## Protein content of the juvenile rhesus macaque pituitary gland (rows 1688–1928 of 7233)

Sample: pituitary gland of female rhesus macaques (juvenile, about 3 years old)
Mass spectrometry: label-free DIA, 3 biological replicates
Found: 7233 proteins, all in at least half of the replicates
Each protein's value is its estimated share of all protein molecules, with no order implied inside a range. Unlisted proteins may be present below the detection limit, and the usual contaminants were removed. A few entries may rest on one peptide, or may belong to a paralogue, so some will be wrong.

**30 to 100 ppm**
A0A1D5Q0I4; A0A1D5Q0P9; A0A1D5Q1E8; A0A1D5Q3R0; A0A1D5Q4F9; A0A1D5Q4Y0; A0A1D5Q6B6 (Large ribosomal subunit protein eL24); A0A1D5Q8Y7; A0A1D5Q9A9; A0A1D5Q9F0; A0A1D5QAI4; A0A1D5QBE0; A0A1D5QED4; A0A1D5QEH4; A0A1D5QFJ4; A0A1D5QG28; A0A1D5QIS2; A0A1D5QJ98; A0A1D5QJY8; A0A1D5QKA9; A0A1D5QMF5; A0A1D5QPY3; A0A1D5QZ54 (CCHC-type domain-containing protein); A0A1D5QZU9; A0A1D5R0R4; A0A1D5R2G8; A0A1D5R2K5.
A0A1D5R3Q2; A0A1D5R6B2; A0A1D5R6H8; A0A1D5R7B1; A0A1D5RDG2; A0A1D5RDY2; A0A1D5RGD0; A0A1D5RIY4; ABCC8 (ATP-binding cassette sub-family C member 8); ACOT4 (palmitoyl-CoA hydrolase); ACSL3 (long-chain-fatty-acid--CoA ligase); ACTR1B (Actin related protein 1B); ADD3 (Gamma-adducin isoform b); AKAP12 (A-kinase anchor protein 12 isoform 1); ALYREF (Aly/REF export factor); AMBP (Protein AMBP); ANKFY1 (Rabankyrin-5); AP2A2 (AP-2 complex subunit alpha); AP5S1 (Protein C20orf29); ASS1 (Argininosuccinate synthase); ATL3 (Atlastin GTPase 3); ATP23 (Mitochondrial inner membrane protease ATP23); ATP2B1 (Calcium-transporting ATPase); ATP5PF (ATP synthase peripheral stalk subunit F6, mitochondrial); ATXN10 (Ataxin-10); AUH (AU RNA binding methylglutaconyl-CoA hydratase); BAX (Apoptosis regulator BAX).
BCAT2 (Branched-chain-amino-acid aminotransferase); BPGM (Phosphoglycerate mutase); BPHL (Biphenyl hydrolase like); C9 (Complement component C9); CAB39L (Calcium binding protein 39 like); CALB1 (Calbindin); CAPN6 (Calpain-6); CASC4 (Protein GOLM2); CCAR1 (Cell division cycle and apoptosis regulator protein 1); CDV3 (Protein CDV3 homolog isoform b); CHMP2B (Charged multivesicular body protein 2B); CLINT1 (Clathrin interactor 1); CLIP2 (CAP-Gly domain containing linker protein 2); COCH (Cochlin); COL4A4 (Collagen type IV alpha 4 chain); CRK (Adapter molecule crk isoform b); CSNK2B (Casein kinase II subunit beta); CTNNBL1 (Beta-catenin-like protein 1); CUL3 (Cullin-3); CYB5B (Cytochrome b5 type B); D2HGDH (D-2-hydroxyglutarate dehydrogenase, mitochondrial); DBNL (Drebrin-like protein); DDX19A (RNA helicase); DDX46 (Probable ATP-dependent RNA helicase DDX46); DMAC2L (ATP synthase subunit s, mitochondrial); DNAJC10 (DnaJ homolog subfamily C member 10); DNM2 (Dynamin-2).
DPP7 (Dipeptidyl peptidase 2); DSP (Desmoplakin); ECPAS (Proteasome adapter and scaffold protein ECM29); EFEMP1 (EGF-containing fibulin-like extracellular matrix protein 1); EGK_00225 (Serine/threonine-protein kinase mTOR); EGK_02112 (Guanine nucleotide-binding protein subunit gamma); EGK_03827 (Prolow-density lipoprotein receptor-related protein 1); EGK_04008 (CCHC-type domain-containing protein); EGK_04196 (Acyl-CoA dehydrogenase family member 10); EGK_04259 (Cytochrome c oxidase subunit); EGK_04822 (J domain-containing protein); EGK_06873 (Adrenal ferredoxin); EGK_08042 (Myb-binding protein 1A); EGK_09528 (RalA-binding protein 1); EGK_10517 (Cytochrome c oxidase subunit 7A1, mitochondrial); EGK_10893 (Reticulocalbin-3); EGK_11856 (Methylcrotonoyl-CoA carboxylase subunit alpha, mitochondrial); EGK_12965 (AP-1 complex subunit gamma); EGK_14797 (Man1/Src1-like C-terminal domain-containing protein); EGK_14800 (High mobility group protein HMG-I/HMG-Y); EGK_16447 (Complement component C7); EGK_18912 (DNA-dependent protein kinase catalytic subunit); EGK_20188 (Dihydropyrimidinase-related protein 4); EIF3M (Eukaryotic translation initiation factor 3 subunit M); ELAVL4 (ELAV-like protein); ELP3 (Elongator complex protein 3); ERI3 (ERI1 exoribonuclease 3).
ERLEC1 (Endoplasmic reticulum lectin); EXOC3L2 (Exocyst complex component 3 like 2); F6S8C8; F6TZC2; F6UG50; F6W8T6; F6WTT7; F6Y8E2; F6ZD52; F6ZWZ7; F7AUM4; F7DWN8 (Isochorismatase domain containing 2); F7EW39; F7FEL4; F7FLE8; F7FQN1; F7GWU2; F7H802; FAM162A (Protein FAM162A); FAM98A (Family with sequence similarity 98 member A); FBL (Fibrillarin); FGF1 (Multifunctional fusion protein); FLOT1 (Flotillin); FN3KRP (protein-ribulosamine 3-kinase); G3BP1 (Ras GTPase-activating protein-binding protein 1); GALK2 (N-acetylgalactosamine kinase); GAR1 (H/ACA ribonucleoprotein complex subunit).
GNG7 (Guanine nucleotide-binding protein subunit gamma); GOLM1 (Golgi membrane protein 1); GPR50 (Melatonin-related receptor); GPRIN1 (G protein-regulated inducer of neurite outgrowth 1); H9YVE1; HIST1H4H (Histone H4); HMGCL (Hydroxymethylglutaryl-CoA lyase, mitochondrial); IDH3B (Isocitrate dehydrogenase [NAD] subunit, mitochondrial); IGF2 (Insulin-like growth factor 2); INTS7 (Integrator complex subunit 7); IPO7 (Importin 7); KIAA0090 (ER membrane protein complex subunit 1); KIF1A (plus-end-directed kinesin ATPase); KPNA6 (Importin subunit alpha); LCP1 (Lymphocyte cytosolic protein 1); LETM1 (Mitochondrial proton/calcium exchanger protein); LIN7A (Protein lin-7 homolog); LIPA (Lipase); LOC100425407 (Aminoacylase-1); LOC708660 (Ubiquinol-cytochrome c reductase hinge protein); LOC716188 (Nipsnap homolog 3B); MAPK8 (Stress-activated protein kinase JNK); MB (Myoglobin); MBL1 (Mannose-binding protein C); MBLAC2 (Acyl-coenzyme A thioesterase MBLAC2); MMUT (Methylmalonyl-CoA mutase, mitochondrial); MPC1 (Mitochondrial pyruvate carrier).
MTMR11 (Uncharacterized protein); MTX2 (Metaxin-2); MYADM (Myeloid-associated differentiation marker); MYCBP (MYC binding protein); MYG1 (MYG1 exonuclease); NAE1 (NEDD8-activating enzyme E1 regulatory subunit); NBAS (NBAS subunit of NRZ tethering complex); NCKAP5L (NCK associated protein 5 like); NDUFB7 (NADH dehydrogenase [ubiquinone] 1 beta subcomplex subunit 7); NECAP1 (Adaptin ear-binding coat-associated protein 1); NHERF1 (Na(+)/H(+) exchange regulatory cofactor NHE-RF1); NHP2 (H/ACA ribonucleoprotein complex subunit 2); NOP56 (Nucleolar protein 56); NPLOC4 (Nuclear protein localization protein 4 homolog); NPNT (Nephronectin); OVGP1 (Methylosome protein WDR77); PABPC4 (Polyadenylate-binding protein); PAIP1 (Polyadenylate-binding protein-interacting protein 1); PAK1 (non-specific serine/threonine protein kinase); PALM (Paralemmin-1); PGAP1 (GPI inositol-deacylase); PHGDH (D-3-phosphoglycerate dehydrogenase); PITHD1 (PITH domain-containing protein 1); PLD2 (Phospholipase); PNPLA8 (Calcium-independent phospholipase A2-gamma); PPIL1 (Peptidyl-prolyl cis-trans isomerase); PPM1L (Protein phosphatase 1L).
PPP1CB (Serine/threonine-protein phosphatase); PRKRA (Interferon-inducible double-stranded RNA-dependent protein kinase activator A); PRPH (Vimentin); PSMB3 (Proteasome subunit beta); PSMD12 (26S proteasome non-ATPase regulatory subunit 12); QNG1 (Queuosine 5'-phosphate N-glycosylase/hydrolase); RALA (small monomeric GTPase); RCN2 (Reticulocalbin-3); RHBDD2 (Rhomboid domain-containing protein 2); RMDN1 (Regulator of microtubule dynamics protein 1); RPL14 (Large ribosomal subunit protein eL14); RPL7A (60S ribosomal protein L7a); S100A4 (Protein S100); SAMHD1 (Deoxynucleoside triphosphate triphosphohydrolase SAMHD1); SAMM50 (SAMM50 sorting and assembly machinery component); SCAMP1 (Secretory carrier-associated membrane protein); SEC24D (SEC24 homolog D, COPII coat complex component); SEL1L (Protein sel-1 homolog 1); SFXN3 (Sidoreflexin); SGTA (Small glutamine-rich tetratricopeptide repeat-containing protein alpha); SHMT2 (Serine hydroxymethyltransferase); SKIC8 (Superkiller complex protein 8); SMC3 (Structural maintenance of chromosomes protein); SNCA (Alpha-synuclein); SORBS3 (Vinexin); SPR (Sepiapterin reductase); SRP72 (Signal recognition particle 72).
SRPRB (Signal recognition particle receptor subunit beta); SRSF12 (Serine/arginine-rich splicing factor 12); STOML3 (Stomatin like 3); STUB1 (E3 ubiquitin-protein ligase CHIP); SUPT16H (FACT complex subunit); SVIP (Small VCP interacting protein); TAGLN (Transgelin); TECR (Very-long-chain enoyl-CoA reductase); TF (Serotransferrin); THOP1 (Thimet oligopeptidase); THTPA (Thiamine-triphosphatase); THUMPD1 (THUMP domain-containing protein 1); TM9SF2 (Transmembrane 9 superfamily member); TMEM38A (Trimeric intracellular cation channel type A); TP53RK (non-specific serine/threonine protein kinase); TRAPPC3 (Trafficking protein particle complex subunit); UBA3 (NEDD8-activating enzyme E1 catalytic subunit); UBXN4 (UBX domain-containing protein 4); UGDH (UDP-glucose 6-dehydrogenase); UGGT1 (UDP-glucose ceramide glucosyltransferase-like 1); ULK3 (Serine/threonine-protein kinase ULK3); USP9X (ubiquitinyl hydrolase 1); WBP2 (WW domain binding protein 2); YIPF5 (Protein YIPF); ZSCAN18 (Zinc finger and SCAN domain containing 18).